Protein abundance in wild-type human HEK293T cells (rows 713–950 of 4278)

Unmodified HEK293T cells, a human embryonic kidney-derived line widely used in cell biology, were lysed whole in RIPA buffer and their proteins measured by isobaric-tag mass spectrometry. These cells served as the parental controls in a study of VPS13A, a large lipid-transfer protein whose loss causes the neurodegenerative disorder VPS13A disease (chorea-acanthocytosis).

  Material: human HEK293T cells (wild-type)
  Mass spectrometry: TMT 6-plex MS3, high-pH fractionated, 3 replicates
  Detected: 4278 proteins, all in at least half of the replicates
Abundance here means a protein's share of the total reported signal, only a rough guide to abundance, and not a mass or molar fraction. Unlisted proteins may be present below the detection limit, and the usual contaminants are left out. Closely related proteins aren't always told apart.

  SMARCC1 SWI/SNF complex subunit SMARCC1 — 0.034%
  RAP1B Ras-related protein Rap-1b — 0.034%
  PNP Purine nucleoside phosphorylase — 0.034%
  UCHL1 Ubiquitin carboxyl-terminal hydrolase isozyme L1 — 0.034%
  HP1BP3 Heterochromatin protein 1-binding protein 3 — 0.034%
  CCAR1 Cell division cycle and apoptosis regulator protein 1 — 0.034%
  LIG3 DNA ligase 3 — 0.034%
  AHSA1 Activator of 90 kDa heat shock protein ATPase homolog 1 — 0.034%
  IDE Insulin-degrading enzyme — 0.034%
  UBA3 NEDD8-activating enzyme E1 catalytic subunit — 0.034%
  RPS26 Small ribosomal subunit protein eS26 — 0.033%
  ELAVL1 ELAV-like protein 1 — 0.033%
  EIF3G Eukaryotic translation initiation factor 3 subunit G — 0.033%
  CBX3 Chromobox protein homolog 3 — 0.033%
  ARHGDIA Rho GDP-dissociation inhibitor 1 — 0.033%
  NTPCR Cancer-related nucleoside-triphosphatase — 0.033%
  BUB3 Mitotic checkpoint protein BUB3 — 0.033%
  HDGF Hepatoma-derived growth factor — 0.033%
  USP15 Ubiquitin carboxyl-terminal hydrolase 15 — 0.033%
  SMCHD1 Structural maintenance of chromosomes flexible hinge domain-containing protein 1 — 0.033%
  CHERP Calcium homeostasis endoplasmic reticulum protein — 0.033%
  VPS35 Vacuolar protein sorting-associated protein 35 — 0.033%
  SMAP Small acidic protein — 0.033%
  NAA10 N-alpha-acetyltransferase 10 — 0.033%
  PPP1R10 Serine/threonine-protein phosphatase 1 regulatory subunit 10 — 0.033%
  NCAPG Condensin complex subunit 3 — 0.033%
  PHF6 PHD finger protein 6 — 0.033%
  NOP58 Nucleolar protein 58 — 0.033%
  TAF15 TATA-binding protein-associated factor 2N — 0.033%
  HARS1 Histidine--tRNA ligase, cytoplasmic — 0.033%
  DIAPH1 Protein diaphanous homolog 1 — 0.033%
  SRSF4 Serine/arginine-rich splicing factor 4 — 0.032%
  UBE2T Ubiquitin-conjugating enzyme E2 T — 0.032%
  DUT Deoxyuridine 5'-triphosphate nucleotidohydrolase, mitochondrial — 0.032%
  PNPT1 Polyribonucleotide nucleotidyltransferase 1, mitochondrial — 0.032%
  PITRM1 Presequence protease, mitochondrial — 0.032%
  CDC5L Cell division cycle 5-like protein — 0.032%
  AHCYL1 S-adenosylhomocysteine hydrolase-like protein 1 — 0.032%
  ATP1B3 Sodium/potassium-transporting ATPase subunit beta-3 — 0.032%
  EBNA1BP2 Probable rRNA-processing protein EBP2 — 0.032%
  AIMP2 Aminoacyl tRNA synthase complex-interacting multifunctional protein 2 — 0.032%
  HMGA1 High mobility group protein HMG-I/HMG-Y — 0.032%
  DLAT Dihydrolipoyllysine-residue acetyltransferase component of pyruvate dehydrogenase complex, mitochondrial — 0.032%
  EXOSC10 Exosome complex component 10 — 0.032%
  AP2A1 AP-2 complex subunit alpha-1 — 0.032%
  EIF3H Eukaryotic translation initiation factor 3 subunit H — 0.032%
  DARS2 Aspartate--tRNA ligase, mitochondrial — 0.032%
  PNN Pinin — 0.032%
  RAB6A Ras-related protein Rab-6A — 0.032%
  MANF Mesencephalic astrocyte-derived neurotrophic factor — 0.032%
  PCMT1 Protein-L-isoaspartate(D-aspartate) O-methyltransferase — 0.032%
  RALY RNA-binding protein Raly — 0.031%
  EIF1AX Eukaryotic translation initiation factor 1A, X-chromosomal — 0.031%
  OPA1 Dynamin-like GTPase OPA1, mitochondrial — 0.031%
  FDPS Farnesyl pyrophosphate synthase — 0.031%
  NOP56 Nucleolar protein 56 — 0.031%
  FERMT2 Fermitin family homolog 2 — 0.031%
  RPS15A Small ribosomal subunit protein uS8 — 0.031%
  PSMD7 26S proteasome non-ATPase regulatory subunit 7 — 0.031%
  RPAP3 RNA polymerase II-associated protein 3 — 0.031%
  UBE2O (E3-independent) E2 ubiquitin-conjugating enzyme — 0.031%
  UGGT1 UDP-glucose:glycoprotein glucosyltransferase 1 — 0.031%
  SNX2 Sorting nexin-2 — 0.031%
  EIF2S1 Eukaryotic translation initiation factor 2 subunit 1 — 0.031%
  MDC1 Mediator of DNA damage checkpoint protein 1 — 0.031%
  CD2AP CD2-associated protein — 0.031%
  ANXA2 Annexin A2 — 0.031%
  HNRNPH3 Heterogeneous nuclear ribonucleoprotein H3 — 0.031%
  DDX24 ATP-dependent RNA helicase DDX24 — 0.031%
  ANKRD17 Ankyrin repeat domain-containing protein 17 — 0.031%
  STOML2 Stomatin-like protein 2, mitochondrial — 0.031%
  ZMPSTE24 CAAX prenyl protease 1 homolog — 0.031%
  CKMT1A Creatine kinase U-type, mitochondrial — 0.031%
  GLA Alpha-galactosidase A — 0.031%
  EIF3M Eukaryotic translation initiation factor 3 subunit M — 0.031%
  ATP6V1C1 V-type proton ATPase subunit C 1 — 0.031%
  STT3A Dolichyl-diphosphooligosaccharide--protein glycosyltransferase subunit STT3A — 0.031%
  NOMO2 BOS complex subunit NOMO2 — 0.031%
  PPP2R5D Serine/threonine-protein phosphatase 2A 56 kDa regulatory subunit delta isoform — 0.031%
  CPSF7 Cleavage and polyadenylation specificity factor subunit 7 — 0.031%
  SUMO3 Small ubiquitin-related modifier 3 — 0.031%
  CSNK2A1 Casein kinase II subunit alpha — 0.031%
  AGK Acylglycerol kinase, mitochondrial — 0.031%
  WARS1 Tryptophan--tRNA ligase, cytoplasmic — 0.031%
  COX5A Cytochrome c oxidase subunit 5A, mitochondrial — 0.03%
  NMD3 60S ribosomal export protein NMD3 — 0.03%
  PSMA1 Proteasome subunit alpha type-1 — 0.03%
  ACSL3 Fatty acid CoA ligase Acsl3 — 0.03%
  PSMD10 26S proteasome non-ATPase regulatory subunit 10 — 0.03%
  RFC1 Replication factor C subunit 1 — 0.03%
  MAGED2 Melanoma-associated antigen D2 — 0.03%
  PPIH Peptidyl-prolyl cis-trans isomerase H — 0.03%
  DDX42 ATP-dependent RNA helicase DDX42 — 0.03%
  BAZ1A Bromodomain adjacent to zinc finger domain protein 1A — 0.03%
  RNF40 E3 ubiquitin-protein ligase BRE1B — 0.03%
  RBM17 Splicing factor 45 — 0.03%
  HSDL2 Hydroxysteroid dehydrogenase-like protein 2 — 0.03%
  WBP11 WW domain-binding protein 11 — 0.03%
  TTLL12 Tubulin--tyrosine ligase-like protein 12 — 0.03%
  GEMIN5 Gem-associated protein 5 — 0.03%
  CHMP2B Charged multivesicular body protein 2b — 0.03%
  FKBP3 Peptidyl-prolyl cis-trans isomerase FKBP3 — 0.03%
  VAPA Vesicle-associated membrane protein-associated protein A — 0.03%
  GSTO1 Glutathione S-transferase omega-1 — 0.03%
  HNRNPUL2 Heterogeneous nuclear ribonucleoprotein U-like protein 2 — 0.03%
  ACTN1 Alpha-actinin-1 — 0.03%
  TMED2 Transmembrane emp24 domain-containing protein 2 — 0.03%
  COPG2 Coatomer subunit gamma-2 — 0.03%
  YY1 Transcriptional repressor protein YY1 — 0.03%
  H2BC26 Histone H2B type 3-B — 0.03%
  PAFAH1B1 Platelet-activating factor acetylhydrolase IB subunit beta — 0.03%
  ATP5PD ATP synthase peripheral stalk subunit d, mitochondrial — 0.03%
  CTNNBL1 Beta-catenin-like protein 1 — 0.029%
  TXLNG Gamma-taxilin — 0.029%
  SNRNP40 U5 small nuclear ribonucleoprotein 40 kDa protein — 0.029%
  PRDX4 Peroxiredoxin-4 — 0.029%
  GFPT1 Glutamine--fructose-6-phosphate aminotransferase [isomerizing] 1 — 0.029%
  IDH3B Isocitrate dehydrogenase [NAD] subunit beta, mitochondrial — 0.029%
  BPNT1 3'(2'),5'-bisphosphate nucleotidase 1 — 0.029%
  XRN2 5'-3' exoribonuclease 2 — 0.029%
  GLUD1 Glutamate dehydrogenase 1, mitochondrial — 0.029%
  RBBP6 E3 ubiquitin-protein ligase RBBP6 — 0.029%
  SART3 Spliceosome associated factor 3, U4/U6 recycling protein — 0.029%
  PPP6R3 Serine/threonine-protein phosphatase 6 regulatory subunit 3 — 0.029%
  GTPBP1 GTP-binding protein 1 — 0.029%
  SDHA Succinate dehydrogenase [ubiquinone] flavoprotein subunit, mitochondrial — 0.029%
  CNN3 Calponin-3 — 0.029%
  UBE2I SUMO-conjugating enzyme UBC9 — 0.029%
  EDC3 Enhancer of mRNA-decapping protein 3 — 0.029%
  CUL3 Cullin-3 — 0.029%
  XRCC1 DNA repair protein XRCC1 — 0.029%
  EIF3D Eukaryotic translation initiation factor 3 subunit D — 0.029%
  DLST Dihydrolipoyllysine-residue succinyltransferase component of 2-oxoglutarate dehydrogenase complex, mitochondrial — 0.029%
  YTHDF2 YTH domain-containing family protein 2 — 0.029%
  LYAR Cell growth-regulating nucleolar protein — 0.029%
  MAGOH Protein mago nashi homolog — 0.029%
  PRKAR2A cAMP-dependent protein kinase type II-alpha regulatory subunit — 0.029%
  RPLP1 Large ribosomal subunit protein P1 — 0.029%
  ENSA Alpha-endosulfine — 0.028%
  ADSL Adenylosuccinate lyase — 0.028%
  HMOX1 Heme oxygenase 1 — 0.028%
  PCNP PEST proteolytic signal-containing nuclear protein — 0.028%
  UBFD1 Ubiquitin domain-containing protein UBFD1 — 0.028%
  NUP133 Nuclear pore complex protein Nup133 — 0.028%
  DNM2 Dynamin-2 — 0.028%
  U2AF2 Splicing factor U2AF 65 kDa subunit — 0.028%
  H2AX Histone H2AX — 0.028%
  PFDN2 Prefoldin subunit 2 — 0.028%
  RPA2 Replication protein A 32 kDa subunit — 0.028%
  RO60 RNA-binding protein RO60 — 0.028%
  RNPEP Aminopeptidase B — 0.028%
  CKAP2 Cytoskeleton-associated protein 2 — 0.028%
  MRPL45 Large ribosomal subunit protein mL45 — 0.028%
  TMED10 Transmembrane emp24 domain-containing protein 10 — 0.028%
  SARNP SAP domain-containing ribonucleoprotein — 0.028%
  SEC23A Protein transport protein Sec23A — 0.028%
  UBE2K Ubiquitin-conjugating enzyme E2 K — 0.028%
  TECR Very-long-chain enoyl-CoA reductase — 0.028%
  NARS1 Asparagine--tRNA ligase, cytoplasmic — 0.028%
  SRP14 Signal recognition particle 14 kDa protein — 0.028%
  ALDH2 Aldehyde dehydrogenase, mitochondrial — 0.028%
  H2AC20 Histone H2A type 2-C — 0.028%
  NAP1L1 Nucleosome assembly protein 1-like 1 — 0.028%
  GNAS Guanine nucleotide-binding protein G(s) subunit alpha isoforms XLas — 0.028%
  CTCF Transcriptional repressor CTCF — 0.028%
  UNC45A Protein unc-45 homolog A — 0.028%
  CYP51A1 Lanosterol 14-alpha demethylase — 0.028%
  AFDN Afadin — 0.028%
  PPP5C Serine/threonine-protein phosphatase 5 — 0.028%
  VAT1 Synaptic vesicle membrane protein VAT-1 homolog — 0.027%
  SRSF11 Serine/arginine-rich splicing factor 11 — 0.027%
  MRPS17 Small ribosomal subunit protein uS17m — 0.027%
  MAPRE2 Microtubule-associated protein RP/EB family member 2 — 0.027%
  UBR4 E3 ubiquitin-protein ligase UBR4 — 0.027%
  ERP29 Endoplasmic reticulum resident protein 29 — 0.027%
  DHX29 ATP-dependent RNA helicase DHX29 — 0.027%
  CLIC1 Chloride intracellular channel protein 1 — 0.027%
  POLA1 DNA polymerase alpha catalytic subunit — 0.027%
  COX5B Cytochrome c oxidase subunit 5B, mitochondrial — 0.027%
  DIDO1 Death-inducer obliterator 1 — 0.027%
  DNAJC2 DnaJ homolog subfamily C member 2 — 0.027%
  EEA1 Early endosome antigen 1 — 0.027%
  SYMPK Symplekin — 0.027%
  SRSF9 Serine/arginine-rich splicing factor 9 — 0.027%
  KIF11 Kinesin-like protein KIF11 — 0.027%
  OSBP Oxysterol-binding protein 1 — 0.027%
  BCAS2 Pre-mRNA-splicing factor SPF27 — 0.027%
  POLR2B DNA-directed RNA polymerase II subunit RPB2 — 0.027%
  TBCA Tubulin-specific chaperone A — 0.027%
  SAR1A Small COPII coat GTPase SAR1A — 0.027%
  LARP7 La-related protein 7 — 0.027%
  UBE2N Ubiquitin-conjugating enzyme E2 N — 0.027%
  PPID Peptidyl-prolyl cis-trans isomerase D — 0.027%
  ERLIN2 Erlin-2 — 0.027%
  MARCKSL1 MARCKS-related protein — 0.027%
  HBS1L HBS1-like protein — 0.027%
  LRRC40 Leucine-rich repeat-containing protein 40 — 0.027%
  GSTM3 Glutathione S-transferase Mu 3 — 0.027%
  WNK1 Serine/threonine-protein kinase WNK1 — 0.026%
  NCBP1 Nuclear cap-binding protein subunit 1 — 0.026%
  MRPS31 Small ribosomal subunit protein mS31 — 0.026%
  WDR12 Ribosome biogenesis protein WDR12 — 0.026%
  UTP14A U3 small nucleolar RNA-associated protein 14 homolog A — 0.026%
  ACTR1A Alpha-centractin — 0.026%
  SRPRB Signal recognition particle receptor subunit beta — 0.026%
  PSMD8 26S proteasome non-ATPase regulatory subunit 8 — 0.026%
  EIF4H Eukaryotic translation initiation factor 4H — 0.026%
  NELFE Negative elongation factor E — 0.026%
  ADRM1 Proteasomal ubiquitin receptor ADRM1 — 0.026%
  CDC42 Cell division control protein 42 homolog — 0.026%
  XPO7 Exportin-7 — 0.026%
  ACTA1 Actin, alpha skeletal muscle — 0.026%
  HK2 Hexokinase-2 — 0.026%
  TMX1 Thioredoxin-related transmembrane protein 1 — 0.026%
  DDX49 Probable ATP-dependent RNA helicase DDX49 — 0.026%
  SMU1 WD40 repeat-containing protein SMU1 — 0.026%
  VRK1 Serine/threonine-protein kinase VRK1 — 0.026%
  NMT1 Glycylpeptide N-tetradecanoyltransferase 1 — 0.026%
  STAT1 Signal transducer and activator of transcription 1-alpha/beta — 0.026%
  RAB1A Ras-related protein Rab-1A — 0.026%
  COPS4 COP9 signalosome complex subunit 4 — 0.026%
  SLC25A6 ADP/ATP translocase 3 — 0.026%
  THOC2 THO complex subunit 2 — 0.026%
  CSTB Cystatin-B — 0.026%
  DSTN Destrin — 0.026%
  PRPF31 U4/U6 small nuclear ribonucleoprotein Prp31 — 0.025%
  SPEN Msx2-interacting protein — 0.025%
  SUPT6H Transcription elongation factor SPT6 — 0.025%
  DHX36 ATP-dependent DNA/RNA helicase DHX36 — 0.025%
  LARP4B La-related protein 4B — 0.025%
  TPX2 Targeting protein for Xklp2 — 0.025%
  NOC2L Nucleolar complex protein 2 homolog — 0.025%
  PDS5A Sister chromatid cohesion protein PDS5 homolog A — 0.025%
  NUDT21 Cleavage and polyadenylation specificity factor subunit 5 — 0.025%
  SRP9 Signal recognition particle 9 kDa protein — 0.025%
  TRIP12 E3 ubiquitin-protein ligase TRIP12 — 0.025%
  PDS5B Sister chromatid cohesion protein PDS5 homolog B — 0.025%
  PES1 Pescadillo homolog — 0.025%